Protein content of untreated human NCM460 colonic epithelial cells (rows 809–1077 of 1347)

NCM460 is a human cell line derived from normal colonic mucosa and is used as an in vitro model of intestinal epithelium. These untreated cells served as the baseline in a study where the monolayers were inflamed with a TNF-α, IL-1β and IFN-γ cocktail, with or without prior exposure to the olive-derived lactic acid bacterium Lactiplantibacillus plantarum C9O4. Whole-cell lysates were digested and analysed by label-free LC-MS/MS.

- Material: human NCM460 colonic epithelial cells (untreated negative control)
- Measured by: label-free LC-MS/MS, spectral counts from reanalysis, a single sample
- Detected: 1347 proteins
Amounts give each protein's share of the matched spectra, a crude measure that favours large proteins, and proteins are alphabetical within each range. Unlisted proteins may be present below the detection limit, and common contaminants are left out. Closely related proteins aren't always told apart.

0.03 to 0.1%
ABCE1 (ATP-binding cassette sub-family E member 1); ABI1 (Abl interactor 1); ACAD8 (Isobutyryl-CoA dehydrogenase, mitochondrial); ACP1 (Low molecular weight phosphotyrosine protein phosphatase); ADAR (Double-stranded RNA-specific adenosine deaminase); ADH5 (Alcohol dehydrogenase class-3); ADNP (Activity-dependent neuroprotector homeobox protein); AHCYL2 (Adenosylhomocysteinase 3); AK1 (Adenylate kinase isoenzyme 1); ALDH3A1 (Aldehyde dehydrogenase, dimeric NADP-preferring); ALG5 (Dolichyl-phosphate beta-glucosyltransferase); ANKHD1 (Ankyrin repeat and KH domain-containing protein 1); ANXA7 (Annexin A7); APRT (Adenine phosphoribosyltransferase); ARF1 (ADP-ribosylation factor 1); ARL3 (ADP-ribosylation factor-like protein 3); ARPC5 (Actin-related protein 2/3 complex subunit 5); ATP5PD (ATP synthase peripheral stalk subunit d, mitochondrial); ATP5PO (ATP synthase peripheral stalk subunit OSCP, mitochondrial); ATP6V1A (V-type proton ATPase catalytic subunit A); ATP6V1C1 (V-type proton ATPase subunit C 1); ATP6V1E1 (V-type proton ATPase subunit E 1); BAG5 (BAG family molecular chaperone regulator 5).
BAG6 (Large proline-rich protein BAG6); BCAS2 (Pre-mRNA-splicing factor SPF27); BLVRB (Flavin reductase (NADPH)); CAPNS1 (Calpain small subunit 1); CAPZA1 (F-actin-capping protein subunit alpha-1); CAPZA2 (F-actin-capping protein subunit alpha-2); CCDC186 (Coiled-coil domain-containing protein 186); CCDC6 (Coiled-coil domain-containing protein 6); CCDC86 (Coiled-coil domain-containing protein 86); CD2AP (CD2-associated protein); CDKN2AIP (CDKN2A-interacting protein); CHERP (Calcium homeostasis endoplasmic reticulum protein); CHMP4B (Charged multivesicular body protein 4b); CIT (Citron Rho-interacting kinase); CKMT1A (Creatine kinase U-type, mitochondrial); CLPB (Mitochondrial disaggregase); COPS4 (COP9 signalosome complex subunit 4); COX4I1 (Cytochrome c oxidase subunit 4 isoform 1, mitochondrial); CPOX (Oxygen-dependent coproporphyrinogen-III oxidase, mitochondrial); CSNK2A1 (Casein kinase II subunit alpha); CSTB (Cystatin-B); CTBP1 (C-terminal-binding protein 1); DBNL (Drebrin-like protein).
DDT (D-dopachrome decarboxylase); DDX23 (Probable ATP-dependent RNA helicase DDX23); DDX42 (ATP-dependent RNA helicase DDX42); DEK (Protein DEK); DHX15 (ATP-dependent RNA helicase DHX15); DLG1 (Disks large homolog 1); DLST (Dihydrolipoyllysine-residue succinyltransferase component of 2-oxoglutarate dehydrogenase complex, mitochondrial); DNAJB1 (DnaJ homolog subfamily B member 1); DNAJC7 (DnaJ homolog subfamily C member 7); DPEP1 (Dipeptidase 1); DYNC1I2 (Cytoplasmic dynein 1 intermediate chain 2); DYNLL1 (Dynein light chain 1, cytoplasmic); EBNA1BP2 (Probable rRNA-processing protein EBP2); EDC4 (Enhancer of mRNA-decapping protein 4); EIF2A (Eukaryotic translation initiation factor 2A); EIF3J (Eukaryotic translation initiation factor 3 subunit J); EML4 (Echinoderm microtubule-associated protein-like 4); EPB41L1 (Band 4.1-like protein 1); EWSR1 (RNA-binding protein EWS); EXOC4 (Exocyst complex component 4); FAM50A (Protein FAM50A); FKBP15 (FK506-binding protein 15); FKBP1A (Peptidyl-prolyl cis-trans isomerase FKBP1A).
FSCN1 (Fascin); G6PD (Glucose-6-phosphate 1-dehydrogenase); GALK1 (Galactokinase); GDI1 (Rab GDP dissociation inhibitor alpha); GLRX5 (Glutaredoxin-related protein 5, mitochondrial); GNAI3 (Guanine nucleotide-binding protein G(i) subunit alpha-3); GNB2 (Guanine nucleotide-binding protein G(I)/G(S)/G(T) subunit beta-2); GNPDA1 (Glucosamine-6-phosphate deaminase 1); GNPNAT1 (Glucosamine 6-phosphate N-acetyltransferase); GNS (N-acetylglucosamine-6-sulfatase); GOPC (Golgi-associated PDZ and coiled-coil motif-containing protein); GRHPR (Glyoxylate reductase/hydroxypyruvate reductase); GSS (Glutathione synthetase); HADH (Hydroxyacyl-coenzyme A dehydrogenase, mitochondrial); HDGFL2 (Hepatoma-derived growth factor-related protein 2); HMGCS1 (Hydroxymethylglutaryl-CoA synthase, cytoplasmic); HNRNPDL (Heterogeneous nuclear ribonucleoprotein D-like); HNRNPH2 (Heterogeneous nuclear ribonucleoprotein H2); HPDL (4-hydroxyphenylpyruvate dioxygenase-like protein); HPRT1 (Hypoxanthine-guanine phosphoribosyltransferase); HSD17B8 ((3R)-3-hydroxyacyl-CoA dehydrogenase); HSPA4L (Heat shock 70 kDa protein 4L); IK (Protein Red).
IRGQ (Immunity-related GTPase family Q protein); KRAS (GTPase KRas); KTN1 (Kinectin); LACTB2 (Endoribonuclease LACTB2); LARP1 (La-related protein 1); LARS1 (Leucine--tRNA ligase, cytoplasmic); LGALS3 (Galectin-3); LUC7L3 (Luc7-like protein 3); LZTFL1 (Leucine zipper transcription factor-like protein 1); MAGOH (Protein mago nashi homolog); MAP2K2 (Dual specificity mitogen-activated protein kinase kinase 2); MAP7 (Ensconsin); MCM4 (DNA replication licensing factor MCM4); MIPEP (Mitochondrial intermediate peptidase); MRPL12 (Large ribosomal subunit protein bL12m); MTAP (S-methyl-5'-thioadenosine phosphorylase); MTHFD2 (Bifunctional methylenetetrahydrofolate dehydrogenase/cyclohydrolase, mitochondrial); MTPN (Myotrophin); MYG1 (MYG1 exonuclease); MYO1D (Unconventional myosin-Id); MYO6 (Unconventional myosin-VI); NAA15 (N-alpha-acetyltransferase 15, NatA auxiliary subunit); NCAPD2 (Condensin complex subunit 1).
NCEH1 (Neutral cholesterol ester hydrolase 1); NCOA5 (Nuclear receptor coactivator 5); NCOR1 (Nuclear receptor corepressor 1); NDUFS8 (NADH dehydrogenase [ubiquinone] iron-sulfur protein 8, mitochondrial); NDUFV2 (NADH dehydrogenase [ubiquinone] flavoprotein 2, mitochondrial); NELFA (Negative elongation factor A); NELFE (Negative elongation factor E); NHP2 (H/ACA ribonucleoprotein complex subunit 2); NIT2 (Omega-amidase NIT2); NOLC1 (Nucleolar and coiled-body phosphoprotein 1); NOMO1 (BOS complex subunit NOMO1); NUDC (Nuclear migration protein nudC); NUP50 (Nuclear pore complex protein Nup50); NUP54 (Nucleoporin p54); OCIAD2 (OCIA domain-containing protein 2); OGT (UDP-N-acetylglucosamine--peptide N-acetylglucosaminyltransferase 110 kDa subunit); OTUB1 (Ubiquitin thioesterase OTUB1); PACSIN2 (Protein kinase C and casein kinase substrate in neurons protein 2); PAF1 (RNA polymerase II-associated factor 1 homolog); PAFAH1B3 (Platelet-activating factor acetylhydrolase IB subunit alpha1); PAXX (Protein PAXX); PCK2 (Phosphoenolpyruvate carboxykinase [GTP], mitochondrial); PCMT1 (Protein-L-isoaspartate(D-aspartate) O-methyltransferase).
PCNP (PEST proteolytic signal-containing nuclear protein); PCYT1A (Choline-phosphate cytidylyltransferase A); PFKM (ATP-dependent 6-phosphofructokinase, muscle type); PGAM5 (Serine/threonine-protein phosphatase PGAM5, mitochondrial); PHPT1 (14 kDa phosphohistidine phosphatase); PLOD3 (Multifunctional procollagen lysine hydroxylase and glycosyltransferase LH3); PNN (Pinin); PNPO (Pyridoxine-5'-phosphate oxidase); PPP1CB (Serine/threonine-protein phosphatase PP1-beta catalytic subunit); PPP1R13L (RelA-associated inhibitor); PPP1R1B (Protein phosphatase 1 regulatory subunit 1B); PPP1R7 (Protein phosphatase 1 regulatory subunit 7); PPP6R3 (Serine/threonine-protein phosphatase 6 regulatory subunit 3); PREP (Prolyl endopeptidase); PRPF19 (Pre-mRNA-processing factor 19); PRPF6 (Pre-mRNA-processing factor 6); PSMA3 (Proteasome subunit alpha type-3); PSMA4 (Proteasome subunit alpha type-4); PSMB5 (Proteasome subunit beta type-5); PSMD12 (26S proteasome non-ATPase regulatory subunit 12); PSME2 (Proteasome activator complex subunit 2); PXN (Paxillin); PYCR1 (Pyrroline-5-carboxylate reductase 1, mitochondrial).
QTRT1 (Queuine tRNA-ribosyltransferase catalytic subunit 1); RAB14 (Ras-related protein Rab-14); RALA (Ras-related protein Ral-A); RAVER1 (Ribonucleoprotein PTB-binding 1); RBM25 (RNA-binding protein 25); RCC1 (Regulator of chromosome condensation); RFC2 (Replication factor C subunit 2); RPL12 (Large ribosomal subunit protein uL11); RPL23A (Large ribosomal subunit protein uL23); RPS15A (Small ribosomal subunit protein uS8); RPS18 (Small ribosomal subunit protein uS13); RPS20 (Small ribosomal subunit protein uS10); RTF1 (RNA polymerase-associated protein RTF1 homolog); RTRAF (RNA transcription, translation and transport factor protein); S100A6 (Protein S100-A6); SARS1 (Serine--tRNA ligase, cytoplasmic); SCAMP3 (Secretory carrier-associated membrane protein 3); SEC23A (Protein transport protein Sec23A); SEC24C (Protein transport protein Sec24C); SEC31A (Protein transport protein Sec31A); SEPTIN8 (Septin-8); SERPINB5 (Serpin B5); SGTA (Small glutamine-rich tetratricopeptide repeat-containing protein alpha).
SLC25A6 (ADP/ATP translocase 3); SLIRP (SRA stem-loop-interacting RNA-binding protein, mitochondrial); SLK (STE20-like serine/threonine-protein kinase); SMARCE1 (SWI/SNF-related matrix-associated actin-dependent regulator of chromatin subfamily E member 1); SNRPA (U1 small nuclear ribonucleoprotein A); SNX1 (Sorting nexin-1); SON (Protein SON); SPAG9 (C-Jun-amino-terminal kinase-interacting protein 4); SPTLC1 (Serine palmitoyltransferase 1); SRRM1 (Serine/arginine repetitive matrix protein 1); SRSF10 (Serine/arginine-rich splicing factor 10); SRSF3 (Serine/arginine-rich splicing factor 3); SRSF5 (Serine/arginine-rich splicing factor 5); ST13P5 (Putative protein FAM10A5); STRN (Striatin); STXBP2 (Syntaxin-binding protein 2); SUCLA2 (Succinate--CoA ligase [ADP-forming] subunit beta, mitochondrial); SULT2B1 (Sulfotransferase 2B1); SYAP1 (Synapse-associated protein 1); TAF15 (TATA-binding protein-associated factor 2N); TES (Testin); THOC3 (THO complex subunit 3); TIMM50 (Mitochondrial import inner membrane translocase subunit TIM50).
TKFC (Triokinase/FMN cyclase); TM9SF2 (Transmembrane 9 superfamily member 2); TOMM34 (Mitochondrial import receptor subunit TOM34); TOMM70 (Mitochondrial import receptor subunit TOM70); TPD52L2 (Tumor protein D54); TPM1 (Tropomyosin alpha-1 chain); TRA2B (Transformer-2 protein homolog beta); TRIP6 (Thyroid receptor-interacting protein 6); TWF1 (Twinfilin-1); TXNL1 (Thioredoxin-like protein 1); U2AF2 (Splicing factor U2AF 65 kDa subunit); UBA2 (SUMO-activating enzyme subunit 2); UBE2N (Ubiquitin-conjugating enzyme E2 N); UBL4A (Ubiquitin-like protein 4A); UBR4 (E3 ubiquitin-protein ligase UBR4); UBXN7 (UBX domain-containing protein 7); VAMP2 (Vesicle-associated membrane protein 2); VPS26A (Vacuolar protein sorting-associated protein 26A); VPS35 (Vacuolar protein sorting-associated protein 35); WDR12 (Ribosome biogenesis protein WDR12); WTAP (Pre-mRNA-splicing regulator WTAP); XPNPEP1 (Xaa-Pro aminopeptidase 1); XPO7 (Exportin-7).
YBX2 (Y-box-binding protein 2); YBX3 (Y-box-binding protein 3); YKT6 (Synaptobrevin homolog YKT6); ZC3HAV1 (Zinc finger CCCH-type antiviral protein 1).

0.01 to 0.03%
ACOT1 (Acyl-coenzyme A thioesterase 1); BACC1 (BPTF-associated chromatin complex component 1); CCDC124 (Coiled-coil domain-containing protein 124); CELF1 (CUGBP Elav-like family member 1); CHDH (Choline dehydrogenase, mitochondrial); CMAS (N-acylneuraminate cytidylyltransferase); COLGALT1 (Procollagen galactosyltransferase 1); CPSF7 (Cleavage and polyadenylation specificity factor subunit 7); CTNNBL1 (Beta-catenin-like protein 1); DCP1B (mRNA-decapping enzyme 1B); FAF2 (FAS-associated factor 2).
FIP1L1 (Pre-mRNA 3'-end-processing factor FIP1); GFM1 (Elongation factor G, mitochondrial); GMPPA (Mannose-1-phosphate guanylyltransferase regulatory subunit alpha); GOLGA5 (Golgin subfamily A member 5); KRI1 (Protein KRI1 homolog); LPCAT2 (Lysophosphatidylcholine acyltransferase 2); MCCC1 (Methylcrotonoyl-CoA carboxylase subunit alpha, mitochondrial); MRPS31 (Small ribosomal subunit protein mS31); NDUFAF2 (NADH dehydrogenase [ubiquinone] 1 alpha subcomplex assembly factor 2); NIBAN2 (Protein Niban 2); NUDCD1 (NudC domain-containing protein 1).
NUP205 (Nuclear pore complex protein Nup205); OXR1 (Oxidation resistance protein 1); PABPN1 (Polyadenylate-binding protein 2); PCYT2 (Ethanolamine-phosphate cytidylyltransferase); PGM2 (Phosphopentomutase); PHF5A (PHD finger-like domain-containing protein 5A); RAD51AP1 (RAD51-associated protein 1); RBM17 (Splicing factor 45); S100A16 (Protein S100-A16); SETD3 (Actin-histidine N-methyltransferase); TNS4 (Tensin-4).
YTHDF3 (YTH domain-containing family protein 3); ZC3H15 (Zinc finger CCCH domain-containing protein 15).